# ZMIZ2 Zinc finger MIZ domain-containing protein 2, Homo sapiens

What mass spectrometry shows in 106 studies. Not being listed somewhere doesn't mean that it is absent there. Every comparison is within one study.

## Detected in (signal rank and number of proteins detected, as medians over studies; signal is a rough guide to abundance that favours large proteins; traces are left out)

- OVSAHO cells: #1700 of 5000 (1 study)
- BT-474 cells: #3000 of 8000 (2 studies, 2400 to 3600)
- cortical plate: #1800 of 2600 (1 study)
- AsPC-1 cells: #2900 of 6700 (1 study)
- EBC-1 cells: #3000 of 7100 (1 study)
- KM12C cells: #3000 of 6800 (1 study)
- SK-N-BE(2) cells: #3200 of 7600 (1 study)
- HEK293T cells: #3100 of 7100 (5 studies, 2500 to 4000)
- ES-2 cells: #2700 of 4800 (1 study)
- OCI-Ly1 cells: #3400 of 7900 (1 study)
- SNU-423 cells: #3200 of 6600 (1 study)
- IGROV1 cells: #2800 of 5200 (1 study)
- MCF10A cells: #3600 of 8300 (2 studies, 3300 to 4000)
- SU.86.86 cells: #3600 of 7900 (1 study)
- SK-OV-3 cells: #2900 of 4900 (1 study)
- 2-cell embryo: #3200 of 6100 (1 study)
- KM12SM cells: #3500 of 6700 (1 study)
- Flp-In 293 cells: #3700 of 7700 (1 study)
- MV4-11 cells: #3700 of 7400 (3 studies, 3500 to 4100)
- U2OS cells: #4000 of 8700 (3 studies, 2700 to 5400)
- HEK293 Flp-In cells: #4000 of 8400 (1 study)
- NIH:OVCAR-3 cells: #3100 of 4900 (1 study)
- SW1463 cells: #4100 of 8600 (1 study)
- cancer cell lines: #3800 of 7300 (1 study)
- MIA PaCa-2 cells: #3900 of 7800 (2 studies)
- HAP1 cells: #4000 of 8100 (2 studies, 4000 to 4100)
- COR-L24 cells: #4200 of 8500 (1 study)
- Panc-1 cells: #4000 of 7800 (3 studies, 3600 to 4800)
- KYSE-270 cells: #4100 of 8300 (1 study)
- prostate cancer cells: #4500 of 9600 (1 study)
- iPSC-derived dopaminergic neurons: #4300 of 8800 (1 study)
- LP-1 cells: #4100 of 8100 (1 study)
- CaOV3 cells: #3300 of 5000 (1 study)
- jejunal enteroids: #3800 of 6700 (1 study)
- K562 cells: #4100 of 7700 (3 studies, 2600 to 5200)
- H441 cells: #4100 of 7700 (2 studies, 3600 to 4600)
- TT cells: #4300 of 8100 (1 study)
- Jurkat cells: #4200 of 7700 (3 studies, 3600 to 4600)
- SH-SY5Y cells: #4600 of 9200 (2 studies, 3800 to 5400)
- NCI-H1568 cells: #4100 of 7200 (1 study)
- Flp-In T-REx 293 cells: #4400 of 8300 (1 study)
- OPM-2 cells: #4400 of 8100 (1 study)
- Merkel cell carcinoma xenograft tumor (Homo sapiens with Mus musculus): #5100 of 11000 (1 study)
- KM12 cells: #4100 of 6700 (1 study)
- astrocytes (Homo sapiens with Human immunodeficiency virus 1 with Severe acute respiratory syndrome coronavirus 2): #3700 of 5600 (1 study)
- SW620 cells: #4300 of 7300 (2 studies, 3200 to 5500)
- CD8+ CAR-T cells: #4000 of 6400 (1 study)
- JHOC-5 cells: #4200 of 6900 (2 studies, 2700 to 5700)
- A2780 cells: #4400 of 7600 (2 studies, 4200 to 4600)
- MelJuSo cells: #4200 of 6700 (1 study)
- OE33 cells: #3800 of 5500 (1 study)
- HT-29 cells: #4900 of 9100 (3 studies, 3600 to 5800)
- JJN-3 cells: #4700 of 8400 (1 study)
- HCT116 cells: #4200 of 6700 (7 studies, 4000 to 6700)
- HepG2 cells: #4700 of 8200 (3 studies, 4700 to 5100)
- Hep3B2.1-7 cells: #4200 of 6600 (1 study)
- HaCaT cells (Homo sapiens with Human alphaherpesvirus 1): #4300 of 6600 (1 study)
- A673 cells: #4200 of 6300 (1 study)
- MM.1S cells: #4700 of 7600 (2 studies, 4100 to 5300)
- PC-3 cells: #4800 of 7900 (2 studies, 3400 to 6200)
- NCI-H660 cells: #5200 of 9500 (1 study)
- medulloblastoma: #4600 of 7200 (1 study)
- HaCaT cells: #5000 of 8400 (3 studies, 4200 to 5500)
- A549 cells: #4700 of 7400 (3 studies, 3400 to 4900)
- breast tumor: #4500 of 6700 (1 study)
- jejunal mucosa: #4400 of 6400 (1 study)
- NCI-H929 cells: #5100 of 8500 (1 study)
- LS180 cells: #5800 of 11000 (1 study)
- lymphoma cell lines: #5300 of 9100 (1 study)
- MAST109 cells: #5300 of 8700 (1 study)
- Ewing sarcoma cells: #4800 of 7300 (1 study)
- MDA-MB-468 cells: #5900 of 11000 (1 study)
- prostate cancer organoids: #4800 of 7100 (1 study)
- Mast97 cells: #5300 of 8700 (1 study)
- melanoma cells: #4900 of 7400 (1 study)
- RKO cells: #5100 of 7400 (1 study)
- SW480 cells: #5300 of 7900 (3 studies, 3100 to 5500)
- gastric cancer cell lines: #5200 of 7500 (1 study)
- leukemic stem/progenitor cells: #5400 of 7800 (1 study)
- KCNR cells: #5800 of 8700 (1 study)
- induced pluripotent stem cells: #5500 of 8000 (1 study)
- BT-20 cells: #5600 of 8100 (1 study)
- A549 cells (Homo sapiens with Influenza A virus): #5800 of 8600 (1 study)
- mobilized peripheral blood CD34+ cells: #5800 of 8300 (1 study)
- SK-MEL-28 cells: #6700 of 11000 (1 study)
- 1321N1 cells: #7400 of 11000 (1 study)
- iPSC-derived cardiomyocytes: #7500 of 11000 (1 study)

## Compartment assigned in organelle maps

- nucleus: NCI-H1568 cells, NCI-H1975 cells, NCI-H2009 cells, NCI-H727 cells
- nucleosol: HCC827 cells, MCF7 cells, NCI-H322 cells

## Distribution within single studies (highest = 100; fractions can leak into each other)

- AsPC-1 cells 100, PANC-1 cells 8, MIA PaCa-2 cells 7, Panc 10.05 cells 5, down to HPAC cells 1
- OVSAHO cells 100, NIH:OVCAR-3 cells 56, ES-2 cells 45, JHOC-5 cells 44, down to KURAMOCHI cells 31

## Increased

- Torin vs DMSO, in cultured human cells (FamC set): 1.3-fold (n=4)
- doxycycline-induced EWSR1-FLI1 knockdown vs untreated, in human EW-7 Ewing sarcoma cells with doxycycline-inducible EWSR1-FLI1 shRNA: 1.6-fold (n=3)
- day 2 vs day 0 of neuronal differentiation, in H9 human embryonic stem cells differentiating into induced neurons by NGN2 induction: 1.3-fold (n=2)
- day 4 vs day 0 of neuronal differentiation, in H9 human embryonic stem cells differentiating into induced neurons by NGN2 induction: 1.4-fold (n=2)
- iPSC 201B7 vs parental dermal fibroblasts, in human induced pluripotent stem cells 201B7 vs human dermal fibroblasts HDF1388 in culture: 3.5-fold (n=3)
- TR-57 (150 nM, 48 h) vs DMSO vehicle, in human MDA-MB-231 triple-negative breast cancer cells: 1.5-fold (n=11)
- BCL2 inhibitor (72 h) vs DMSO, in human high-grade serous ovarian cancer cells: 2.1-fold (n=3)
- MEK inhibitor (72 h) vs DMSO, in human high-grade serous ovarian cancer cells: 1.8-fold (n=3)
- 2% DMSO vs N2B27 medium without DMSO, in human naive pluripotent stem cells differentiated in 2D culture toward trophectoderm: 1.9-fold

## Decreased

- EBV infection (2 days) vs uninfected, in primary B cells isolated from human peripheral blood and cultured: 1.5-fold (n=3)
- EBV infection (4 days) vs uninfected, in primary B cells isolated from human peripheral blood and cultured: 1.3-fold (n=3)
- 5 µM FRB44 vs untreated, in patient-derived GNS166 glioma stem cells cultured as adherent neural stem cell cultures: 2.4-fold (n=4)
- BRG1 knockout after 8 months vs early time point, in human HCT116 colorectal cancer cells: 1.6-fold (n=2)
- day 7 of differentiation vs day 0 iPSCs, in human Ff-I01 iPSCs differentiated into hepatocyte-like cells in 2D culture: 2.3-fold (n=3)
- day 11 of differentiation vs day 0 iPSCs, in human Ff-I01 iPSCs differentiated into hepatocyte-like cells in 2D culture: 2.3-fold (n=3)
- day 13 of differentiation vs day 0 iPSCs, in human Ff-I01 iPSCs differentiated into hepatocyte-like cells in 2D culture: 2.9-fold (n=3)
- day 17 of differentiation vs day 0 iPSCs, in human Ff-I01 iPSCs differentiated into hepatocyte-like cells in 2D culture: 3.9-fold (n=2)
- day 21 of differentiation vs day 0 iPSCs, in human Ff-I01 iPSCs differentiated into hepatocyte-like cells in 2D culture: 2.5-fold (n=3)
- imatinib-resistant ImR vs parental K562, both drug-free, in human K562 chronic myeloid leukemia cells and their imatinib-resistant derivative ImR: 1.5-fold (n=4)
- RMC-7977 (168 h) vs DMSO, in human PANC-1 pancreatic cancer cells: 1.6-fold (n=3)
- hypoxia vs normoxia, both at pH 6.4, in human SW1222 colorectal cancer cells: 1.6-fold (n=3)
- acidic pH 6.4 vs pH 7.4, both in hypoxia, in human SW1222 colorectal cancer cells: 1.8-fold (n=3)

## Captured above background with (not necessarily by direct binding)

- TCL1A antibody pull-down vs IgG isotype control, in immunoprecipitates from human chronic lymphocytic leukemia cells vs immunoprecipitates from human B-cell lysates: quantified only in CLL TCL1A IP (n=3)
- EYA4-APEX vs cytosolic APEX, in APEX proximity-labelling streptavidin pull-downs from human HEK293 cells expressing mu-opioid receptor: 6.1-fold (n=3)
- BioID-Myc-EYA4 pull-down vs BioID-Myc alone, in streptavidin pull-downs of biotinylated proteins from human HEK293T cells expressing BioID-Myc constructs: 6.3-fold (n=4)
- anti-ER pull-down vs rabbit IgG, both Nutlin-treated, in RIME pull-downs from human MCF7 cells: quantified only in ER Nutlin (n=4)
- C/EBPα p30-BirA vs BirA alone, in neutravidin pull-downs of biotinylated proteins from human NB4 cells expressing BirA ligase: quantified only in p30-BirA (n=4)
- myc-BirA*-TLE1 proximity labelling vs myc-BirA* alone, in streptavidin pull-downs from human U2OS cells expressing myc-BirA* constructs: quantified only in TLE1 bait (n=2)
- myc-BirA*-TLE3 proximity labelling vs myc-BirA* alone, in streptavidin pull-downs from human U2OS cells expressing myc-BirA* constructs: quantified only in TLE3 bait (n=2)

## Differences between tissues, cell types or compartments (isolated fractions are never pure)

- membrane/organelle fraction vs cytosol, resting cells, in Homo sapiens CD4+ T cells: 1.6-fold lower (n=3)
- FOXJ1-positive vs FOXJ1-negative epithelium, in laser-microdissected epithelial cells from human fallopian tube lesions and high-grade serous carcinoma: 1.5-fold higher (n=25)
- nuclear fraction vs cytoplasmic fraction, in Homo sapiens HEK293F cells: quantified only in nucleus input (n=4)
- KURAMOCHI vs OVSAHO cells, in Homo sapiens: 3.1-fold lower (n=6)

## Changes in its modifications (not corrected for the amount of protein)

- K701 acetylation (Q8NF64): KANSL2 knockout vs wild type, in human JJN3 multiple myeloma cells: 1.9-fold higher (n=4)
- S395 phosphorylation (Q8NF64): 10% serum (10 min) vs untreated, in human BT-474 cells: 5.2-fold higher (n=4)
- S395 phosphorylation (Q8NF64): 10% serum (10 min) vs untreated, in human DLD-1 cells: 21-fold higher (n=4)
- S395 phosphorylation (Q8NF64): 10% serum (10 min) vs untreated, in human HaCaT cells: 9.5-fold higher (n=4)
- S395 phosphorylation (Q8NF64): 10% serum (10 min) vs untreated, in human MIA PaCa-2 cells: 2.9-fold higher (n=4)
- S411 phosphorylation (Q8NF64): LB-100 (4 µM, 12 h) vs untreated, in human SW-480 colorectal adenocarcinoma cells: 2.8-fold higher (n=4)
- T580 phosphorylation (Q8NF64): 10% serum (10 min) vs untreated, in human DLD-1 cells: 3.5-fold higher (n=4)